== Protein composition of wild-type Arabidopsis thaliana leaf thylakoid membranes [1-176 of 1057] ==

Thylakoid membranes were isolated from leaves of wild-type (Columbia) Arabidopsis thaliana plants grown for 6–7 weeks under short days. The membranes were solubilised in SDS, digested with trypsin and analysed by label-free LC-MS/MS. These plants served as the reference in a study of mutants in the light-harvesting antenna proteins LHCB3 and LHCB6, which help bind the moderately bound LHCII trimer to the photosystem II core. The study found that the LHCB6 insertion line, widely used as a knockout, still retains about 4–5% of wild-type LHCB6 and is a strong knockdown.

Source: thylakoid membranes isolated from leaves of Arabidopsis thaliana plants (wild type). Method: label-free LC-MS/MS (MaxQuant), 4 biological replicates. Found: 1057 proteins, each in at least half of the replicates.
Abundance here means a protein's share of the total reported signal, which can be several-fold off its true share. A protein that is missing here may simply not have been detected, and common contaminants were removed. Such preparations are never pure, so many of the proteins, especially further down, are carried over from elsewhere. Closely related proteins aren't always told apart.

• atpB – ATP synthase subunit beta, chloroplastic [P19366] — 8.9%, known location: plastid and chloroplast
• atpA – ATP synthase subunit alpha, chloroplastic [P56757] — 6.3%, known location: plastid and chloroplast
• PSBO1 – Oxygen-evolving enhancer protein 1-1, chloroplastic [P23321] — 6.1%, known location: plastid and chloroplast
• psbC – Photosystem II CP43 reaction center protein [P56778] — 5.6%, known location: plastid and chloroplast
• psbB – Photosystem II CP47 reaction center protein [P56777] — 5.5%, known location: plastid and chloroplast
• LHCB5 – Chlorophyll a-b binding protein CP26, chloroplastic [Q9XF89] — 3.9%, known location: plastid and chloroplast
• psbA – Photosystem II protein D1 [P83755] — 2.7%, known location: plastid and chloroplast
• psaD1 – Photosystem I reaction center subunit II-1, chloroplastic [Q9S7H1] — 2.5%, known location: plastid and chloroplast
• psbD – Photosystem II D2 protein [P56761] — 2.5%, known location: plastid and chloroplast
• PSBP1 – Oxygen-evolving enhancer protein 2-1, chloroplastic [Q42029] — 2.4%, known location: plastid and chloroplast
• LHCB6 – Chlorophyll a-b binding protein, chloroplastic [Q9LMQ2] — 1.6%
• petA – Cytochrome f [P56771] — 1.4%, known location: plastid and chloroplast
• ATPC1 – ATP synthase gamma chain 1, chloroplastic [Q01908] — 1.4%, known location: plastid and chloroplast
• PSBQ1 – Oxygen-evolving enhancer protein 3-1, chloroplastic [Q9XFT3] — 1.4%, known location: plastid and chloroplast
• PSAF – Photosystem I reaction center subunit III, chloroplastic [Q9SHE8] — 1.4%, known location: plastid and chloroplast
• PSAN – Photosystem I reaction center subunit N, chloroplastic [P49107] — 1.3%, known location: plastid and chloroplast
• psaC – Photosystem I iron-sulfur center [P62090] — 1.2%, known location: plastid and chloroplast
• atpF – ATP synthase subunit b, chloroplastic [P56759] — 1.2%, known location: plastid and chloroplast
• LHB1B2 – Chlorophyll a-b binding protein, chloroplastic [Q39141] — 1.2%
• petC – Cytochrome b6-f complex iron-sulfur subunit, chloroplastic [Q9ZR03] — 1.2%, known location: plastid and chloroplast
• psaB – Photosystem I P700 chlorophyll a apoprotein A2 [P56767] — 1.2%, known location: plastid and chloroplast
• LHCA3 – Photosystem I chlorophyll a/b-binding protein 3-1, chloroplastic [Q9SY97] — 1.1%, known location: plastid and chloroplast
• LHCA4 – Chlorophyll a-b binding protein 4, chloroplastic [P27521] — 1.1%, known location: plastid and chloroplast
• LHCB4.2 – Chlorophyll a-b binding protein CP29.2, chloroplastic [Q9XF88] — 1.1%, known location: plastid and chloroplast
• PSBQ2 – Oxygen-evolving enhancer protein 3-2, chloroplastic [Q41932] — 1.1%, known location: plastid and chloroplast
• PSAE1 – Photosystem I reaction center subunit IV A, chloroplastic [Q9S831] — 1.1%, known location: plastid and chloroplast
• ATPD – ATP synthase subunit delta, chloroplastic [Q9SSS9] — 1%, known location: plastid and chloroplast
• LHCB4.1 – Chlorophyll a-b binding protein CP29.1, chloroplastic [Q07473] — 1%, known location: plastid and chloroplast
• rbcL – Ribulose bisphosphate carboxylase large chain [O03042] — 0.98%, known location: plastid and chloroplast
• psbE – Cytochrome b559 subunit alpha [P56779] — 0.97%, known location: plastid and chloroplast
• psaA – Photosystem I P700 chlorophyll a apoprotein A1 [P56766] — 0.92%, known location: plastid and chloroplast
• LFNR1 – Ferredoxin--NADP reductase, leaf isozyme 1, chloroplastic [Q9FKW6] — 0.86%, known location: plastid and chloroplast
• PSBS – Photosystem II 22 kDa protein, chloroplastic [Q9XF91] — 0.85%, known location: plastid and chloroplast
• LFNR2 – Ferredoxin--NADP reductase, leaf isozyme 2, chloroplastic [Q8W493] — 0.82%, known location: plastid and chloroplast
• psbH – Photosystem II reaction center protein H [P56780] — 0.75%, known location: plastid and chloroplast
• FTSH2 – ATP-dependent zinc metalloprotease FTSH 2, chloroplastic [O80860] — 0.69%, known location: plastid and chloroplast
• petB – Cytochrome b6 [P56773] — 0.66%, known location: plastid and chloroplast
• PDE334 – AT4g32260/F10M6_100 [Q42139] — 0.64%
• SHM1 – Serine hydroxymethyltransferase 1, mitochondrial [Q9SZJ5] — 0.61%, known location: mitochondrion and cytoplasm
• atpE – ATP synthase epsilon chain, chloroplastic [P09468] — 0.6%, known location: plastid and chloroplast
• LHCA1 – Chlorophyll a-b binding protein 6, chloroplastic [Q01667] — 0.58%, known location: plastid and chloroplast
• PSBR – Photosystem II 10 kDa polypeptide, chloroplastic [P27202] — 0.56%, known location: plastid and chloroplast
• GLDP1 – Glycine dehydrogenase (decarboxylating) 1, mitochondrial [Q94B78] — 0.51%, known location: mitochondrion
• CAS – Calcium sensing receptor, chloroplastic [Q9FN48] — 0.49%, known location: plastid and chloroplast
• PSAL – Photosystem I reaction center subunit XI, chloroplastic [Q9SUI4] — 0.47%, known location: plastid and chloroplast
• FTSH1 – ATP-dependent zinc metalloprotease FTSH 1, chloroplastic [Q39102] — 0.46%, known location: plastid and chloroplast
• PSBO2 – Oxygen-evolving enhancer protein 1-2, chloroplastic [Q9S841] — 0.45%, known location: plastid and chloroplast
• PTAC16 – Protein PLASTID TRANSCRIPTIONALLY ACTIVE 16, chloroplastic [Q9STF2] — 0.4%, known location: plastid and chloroplast
• LHCB2.2/LHCB2.4 – Chlorophyll a-b binding protein 2.2, chloroplastic [Q9S7J7] — 0.38%, known location: plastid and chloroplast
• CHLP – Geranylgeranyl diphosphate reductase, chloroplastic [Q9CA67] — 0.35%, known location: plastid and chloroplast
• LHCA2 – Photosystem I chlorophyll a/b-binding protein 2, chloroplastic [Q9SYW8] — 0.35%, known location: plastid and chloroplast
• GDCST – Aminomethyltransferase, mitochondrial [O65396] — 0.34%, known location: mitochondrion
• DRT112 – Plastocyanin major isoform, chloroplastic [P42699] — 0.3%, known location: plastid and chloroplast
• FBA2 – Fructose-bisphosphate aldolase 2, chloroplastic [Q944G9] — 0.29%, known location: plastid and chloroplast
• RBCS-3B/RBCS-2B – Ribulose bisphosphate carboxylase small subunit 3B, chloroplastic [P10798] — 0.29%, known location: plastid and chloroplast
• STR4 – Rhodanese-like domain-containing protein 4, chloroplastic [Q9M158] — 0.25%, known location: plastid and chloroplast
• LOX2 – Lipoxygenase 2, chloroplastic [P38418] — 0.24%, known location: plastid and chloroplast
• PSAG – Photosystem I reaction center subunit V, chloroplastic [Q9S7N7] — 0.23%, known location: plastid and chloroplast
• PSAK – Photosystem I reaction center subunit psaK, chloroplastic [Q9SUI5] — 0.23%, known location: plastid and chloroplast
• At5g08670/At5g08690/At5g08680 – ATP synthase subunit beta-1, mitochondrial [P83483] — 0.23%, known location: mitochondrion
• At4g02530 – Thylakoid lumenal 16.5 kDa protein, chloroplastic [O22773] — 0.23%, known location: plastid and chloroplast
• TL29 – Thylakoid lumenal 29 kDa protein, chloroplastic [P82281] — 0.22%, known location: plastid and chloroplast
• RCA – Ribulose bisphosphate carboxylase/oxygenase activase, chloroplastic [P10896] — 0.21%, known location: plastid and chloroplast
• HCF136 – Photosystem II stability/assembly factor HCF136, chloroplastic [O82660] — 0.21%, known location: plastid and chloroplast
• PSAH2 – Photosystem I reaction center subunit VI-2, chloroplastic [Q9SUI6] — 0.21%, known location: plastid and chloroplast
• PSBT – Photosystem II 5 kDa protein, chloroplastic [Q39195] — 0.2%, known location: plastid and chloroplast
• AAC1 – ADP,ATP carrier protein 1, mitochondrial [P31167] — 0.2%, known location: mitochondrion
• LHB1B1 – Chlorophyll a-b binding protein, chloroplastic [Q39142] — 0.19%
• At1g54780 – UPF0603 protein At1g54780, chloroplastic [Q9ZVL6] — 0.17%, known location: plastid and chloroplast
• PAP6 – Plastid-lipid-associated protein 6, chloroplastic [Q9LW57] — 0.17%, known location: plastid and chloroplast
• RPL12C/RPL12A – Large ribosomal subunit protein bL12cx [P36212] — 0.17%, known location: plastid and chloroplast
• CURT1A – Protein CURVATURE THYLAKOID 1A, chloroplastic [O04616] — 0.16%, known location: plastid and chloroplast
• CYP74A – Allene oxide synthase, chloroplastic [Q96242] — 0.15%, known location: plastid and chloroplast
• PSB27-1 – Photosystem II repair protein PSB27-H1, chloroplastic [Q9LR64] — 0.15%, known location: plastid and chloroplast
• F13I12.120 – Thylakoid soluble phosphoprotein [Q9SD66] — 0.15%
• HCF244 – Protein HIGH CHLOROPHYLL FLUORESCENCE PHENOTYPE 244, chloroplastic [O65502] — 0.15%, known location: plastid and chloroplast
• CRD1 – Magnesium-protoporphyrin IX monomethyl ester [oxidative] cyclase, chloroplastic [Q9M591] — 0.14%, known location: plastid and chloroplast
• GLO2 – Glycolate oxidase 2 [Q9LRS0] — 0.14%, known location: peroxisome
• TIC62 – Protein TIC 62, chloroplastic [Q8H0U5] — 0.13%, known location: plastid and chloroplast
• STR9 – Rhodanese-like domain-containing protein 9, chloroplastic [O48529] — 0.13%, known location: plastid and chloroplast
• FIP – AT5g02160 [Q9FPH2] — 0.13%
• PSB33 – Rieske (2Fe-2S) domain-containing protein [Q9C9I7] — 0.13%
• FTSH5 – ATP-dependent zinc metalloprotease FTSH 5, chloroplastic [Q9FH02] — 0.12%, known location: plastid and chloroplast
• PGRL1A – PGR5-like protein 1A, chloroplastic [Q8H112] — 0.11%, known location: plastid and chloroplast
• LHCB3 – Chlorophyll a-b binding protein 3, chloroplastic [Q9S7M0] — 0.11%, known location: plastid and chloroplast
• LPD1 – Dihydrolipoyl dehydrogenase 1, mitochondrial [Q9M5K3] — 0.1%, known location: mitochondrion
• ENH1 – Rubredoxin family protein [Q9FFJ2] — 0.1%
• PPOX1 – Protoporphyrinogen oxidase 1, chloroplastic [P55826] — 0.1%, known location: plastid and chloroplast
• At1g53240 – Malate dehydrogenase 1, mitochondrial [Q9ZP06] — 0.099%, known location: mitochondrion
• CYP38 – Peptidyl-prolyl cis-trans isomerase CYP38, chloroplastic [Q9SSA5] — 0.091%, known location: plastid and chloroplast
• CAT3 – Catalase-3 [Q42547] — 0.09%, known location: peroxisome
• At3g59780 – Rhodanese/Cell cycle control phosphatase superfamily protein [F4J9G2] — 0.09%
• GGAT1 – Glutamate--glyoxylate aminotransferase 1 [Q9LR30] — 0.087%, known location: peroxisome
• APXT – L-ascorbate peroxidase T, chloroplastic [Q42593] — 0.087%, known location: plastid and chloroplast
• FBA1 – Fructose-bisphosphate aldolase 1, chloroplastic [Q9SJU4] — 0.084%, known location: plastid and chloroplast
• PRXQ – Peroxiredoxin Q, chloroplastic [Q9LU86] — 0.083%, known location: plastid and chloroplast
• PORB – Protochlorophyllide reductase B, chloroplastic [P21218] — 0.083%, known location: plastid and chloroplast
• PSAE2 – Photosystem I reaction center subunit IV B, chloroplastic [Q9S714] — 0.083%, known location: plastid and chloroplast
• SOQ1 – Protein SUPPRESSOR OF QUENCHING 1, chloroplastic [Q8VZ10] — 0.082%, known location: plastid and chloroplast
• CHLM – Magnesium protoporphyrin IX methyltransferase, chloroplastic [Q9SW18] — 0.078%, known location: plastid and chloroplast
• GBSS1 – Granule-bound starch synthase 1, chloroplastic/amyloplastic [Q9MAQ0] — 0.077%, known location: plastid and chloroplast
• PAP1 – Probable plastid-lipid-associated protein 1, chloroplastic [O81439] — 0.076%, known location: plastid and chloroplast
• PMDH2 – Malate dehydrogenase 2, peroxisomal [Q9ZP05] — 0.076%, known location: peroxisome
• RPS1 – Small ribosomal subunit protein bS1c [Q93VC7] — 0.074%, known location: plastid and chloroplast
• OHP2 – Light-harvesting complex-like protein OHP2, chloroplastic [Q9FEC1] — 0.069%, known location: plastid and chloroplast
• PPL1 – PsbP-like protein 1, chloroplastic [P82538] — 0.069%, known location: plastid and chloroplast
• BCA2 – Beta carbonic anhydrase 2, chloroplastic [P42737] — 0.068%, known location: plastid and chloroplast
• rpl16 – Large ribosomal subunit protein uL16c [P56793] — 0.068%, known location: plastid and chloroplast
• rpl2-A – Large ribosomal subunit protein uL2cz/uL2cy [P56791] — 0.068%, known location: plastid and chloroplast
• GAPB – Glyceraldehyde-3-phosphate dehydrogenase GAPB, chloroplastic [P25857] — 0.066%, known location: plastid and chloroplast
• TL17 – Thylakoid lumenal 17.4 kDa protein, chloroplastic [P81760] — 0.065%, known location: plastid and chloroplast
• RPL5 – Large ribosomal subunit protein uL5c [O04603] — 0.064%, known location: plastid and chloroplast
• MFP1 – MAR-binding filament-like protein 1 [Q9LW85] — 0.064%, known location: plastid and chloroplast
• RPL1 – Large ribosomal subunit protein uL1c [Q9LY66] — 0.063%, known location: plastid and chloroplast
• RBCS-1A – Ribulose bisphosphate carboxylase small subunit 1A, chloroplastic [P10795] — 0.063%, known location: plastid and chloroplast
• AGT1 – Serine--glyoxylate aminotransferase [Q56YA5] — 0.062%, known location: peroxisome
• PNSB2 – Photosynthetic NDH subunit of subcomplex B 2, chloroplastic [Q94AQ8] — 0.062%, known location: plastid and chloroplast
• CURT1B – Protein CURVATURE THYLAKOID 1B, chloroplastic [Q8LCA1] — 0.06%, known location: plastid and chloroplast
• PETs – Polyprotein of EF-Ts, chloroplastic [Q9SZD6] — 0.058%, known location: plastid and chloroplast
• GLDP2 – Glycine dehydrogenase (decarboxylating) 2, mitochondrial [O80988] — 0.058%, known location: mitochondrion
• MPPbeta – Probable mitochondrial-processing peptidase subunit beta, mitochondrial [Q42290] — 0.058%, known location: mitochondrion
• APE1 – Acclimation of photosynthesis to environment [A0A219HZL6] — 0.058%
• petD – Cytochrome b6-f complex subunit 4 [P56774] — 0.057%, known location: plastid and chloroplast
• PAP3 – Probable plastid-lipid-associated protein 3, chloroplastic [O82291] — 0.055%, known location: plastid and chloroplast
• PNSL5 – Photosynthetic NDH subunit of lumenal location 5, chloroplastic [Q9ASS6] — 0.055%, known location: plastid and chloroplast
• FDH1 – Formate dehydrogenase, chloroplastic/mitochondrial [Q9S7E4] — 0.054%, known location: mitochondrion and plastid
• RPL15 – Large ribosomal subunit protein uL15c [P25873] — 0.054%, known location: plastid and chloroplast
• PAP8 – Probable plastid-lipid-associated protein 8, chloroplastic [Q941D3] — 0.054%, known location: plastid and chloroplast
• PNSB1 – Photosynthetic NDH subunit of subcomplex B 1, chloroplastic [Q9S9N6] — 0.052%, known location: plastid and chloroplast
• TUFA – Elongation factor Tu, chloroplastic [P17745] — 0.051%, known location: plastid and chloroplast
• ndhH – NAD(P)H-quinone oxidoreductase subunit H, chloroplastic [P56753] — 0.051%, known location: plastid and chloroplast
• At3g63540 – Thylakoid lumenal 19 kDa protein, chloroplastic [P82658] — 0.05%, known location: plastid and chloroplast
• rps3 – Small ribosomal subunit protein uS3c [P56798] — 0.05%, known location: plastid and chloroplast
• PAP4 – Probable plastid-lipid-associated protein 4, chloroplastic [Q9LU85] — 0.05%, known location: plastid and chloroplast
• MPH1 – Protein MAINTENANCE OF PSII UNDER HIGH LIGHT 1 [Q9FL44] — 0.049%, known location: plastid and chloroplast
• F11M15.26 – At1g51400/F5D21_10 [Q9SYE2] — 0.049%
• FKBP16-4 – Peptidyl-prolyl cis-trans isomerase FKBP16-4, chloroplastic [Q9SR70] — 0.048%, known location: plastid and chloroplast
• PGK1 – Phosphoglycerate kinase 1, chloroplastic [Q9LD57] — 0.048%, known location: plastid and chloroplast
• DEGP1 – Protease Do-like 1, chloroplastic [O22609] — 0.048%, known location: plastid and chloroplast
• F21F14.40 – AT3g61870/F21F14_40 [Q9M277] — 0.048%
• CYSC1 – Bifunctional L-3-cyanoalanine synthase/cysteine synthase C1, mitochondrial [Q9S757] — 0.047%, known location: mitochondrion
• At1g54500 – At1g54500/F20D21_31 [Q9SLI4] — 0.047%
• CYP37 – Peptidyl-prolyl cis-trans isomerase CYP37, chloroplastic [P82869] — 0.046%, known location: plastid and chloroplast
• atpI – ATP synthase subunit a, chloroplastic [P56758] — 0.046%, known location: plastid and chloroplast
• PNSL1 – Photosynthetic NDH subunit of lumenal location 1, chloroplastic [O80634] — 0.045%, known location: plastid and chloroplast
• rps5 – Small ribosomal subunit protein uS5c [P93014] — 0.045%, known location: plastid and chloroplast
• GLO1 – Glycolate oxidase 1 [Q9LRR9] — 0.045%, known location: peroxisome
• DTC – Mitochondrial dicarboxylate/tricarboxylate transporter DTC [Q9C5M0] — 0.045%, known location: mitochondrion
• RPL9 – Large ribosomal subunit protein bL9c [P25864] — 0.045%, known location: plastid and chloroplast
• RPL6 – Large ribosomal subunit protein uL6c [O23049] — 0.045%, known location: plastid and chloroplast
• PORC – Protochlorophyllide reductase C, chloroplastic [O48741] — 0.044%, known location: plastid and chloroplast
• RPL3A – Large ribosomal subunit protein uL3c [Q9SKX4] — 0.042%, known location: plastid and chloroplast
• ZEP – Zeaxanthin epoxidase, chloroplastic [Q9FGC7] — 0.042%, known location: plastid and chloroplast
• CLPC1 – Chaperone protein ClpC1, chloroplastic [Q9FI56] — 0.042%, known location: plastid and chloroplast
• LIL3.1 – Light-harvesting complex-like protein 3 isotype 1, chloroplastic [Q9SYX1] — 0.042%, known location: plastid and chloroplast
• PNSL3 – Photosynthetic NDH subunit of lumenal location 3, chloroplastic [Q9SGH4] — 0.041%, known location: plastid and chloroplast
• At2g21960 – Expressed protein [Q9SJ03] — 0.041%
• CPN60 – Chaperonin CPN60, mitochondrial [P29197] — 0.041%, known location: mitochondrion
• PSRP2 – Small ribosomal subunit protein cS22 [Q8VYM4] — 0.04%, known location: plastid and chloroplast
• At2g20420 – Succinate--CoA ligase [ADP-forming] subunit beta, mitochondrial [O82662] — 0.04%, known location: mitochondrion
• ndhS – NAD(P)H-quinone oxidoreductase subunit S, chloroplastic [Q9T0A4] — 0.04%, known location: plastid and chloroplast
• PAP12 – Probable plastid-lipid-associated protein 12, chloroplastic [Q8LAP6] — 0.04%, known location: plastid and chloroplast
• LHCB4.3 – Chlorophyll a-b binding protein CP29.3, chloroplastic [Q9S7W1] — 0.04%, known location: plastid and chloroplast
• At1g21500 – F24J8.11 protein [Q9LPK9] — 0.039%
• THF1 – Protein THYLAKOID FORMATION 1, chloroplastic [Q9SKT0] — 0.039%, known location: plastid and chloroplast
• ndhF – NAD(P)H-quinone oxidoreductase subunit 5, chloroplastic [P56752] — 0.038%, known location: plastid and chloroplast
• ndhU – NAD(P)H-quinone oxidoreductase subunit U, chloroplastic [Q84VQ4] — 0.038%, known location: plastid and chloroplast
• MPPalpha1 – Probable mitochondrial-processing peptidase subunit alpha-1, mitochondrial [Q9ZU25] — 0.038%, known location: mitochondrion
• MNJ8.18 – AT5g37360/MNJ8_150 [Q93Z11] — 0.037%
• TKL-1 – Transketolase-1, chloroplastic [Q8RWV0] — 0.037%, known location: plastid and chloroplast
• MPT3 – Mitochondrial phosphate carrier protein 3, mitochondrial [Q9FMU6] — 0.036%, known location: mitochondrion
• ASP1 – Aspartate aminotransferase, mitochondrial [P46643] — 0.036%, known location: mitochondrion
• ATPC – ATP synthase subunit gamma, mitochondrial [Q96250] — 0.036%, known location: mitochondrion
• FTSH8 – ATP-dependent zinc metalloprotease FTSH 8, chloroplastic [Q8W585] — 0.035%, known location: plastid and chloroplast
• rps7-A – Small ribosomal subunit protein uS7cz/uS7cy [P61841] — 0.035%, known location: plastid and chloroplast
• HPR – Glycerate dehydrogenase HPR, peroxisomal [Q9C9W5] — 0.035%, known location: peroxisome

The most abundant proteins are the chloroplast ATP synthase, the photosystem II core and oxygen-evolving complex, photosystem I, the cytochrome b6f complex and the chlorophyll a/b-binding antenna proteins, as expected for thylakoids. The major antenna protein LHCB1 is encoded by several near-identical genes whose shared peptides spread its signal across protein groups, so its rank probably understates its true amount. RuBisCO large chain and mitochondrial photorespiratory enzymes such as serine hydroxymethyltransferase 1 and glycine dehydrogenase point to some carry-over from the stroma and mitochondria.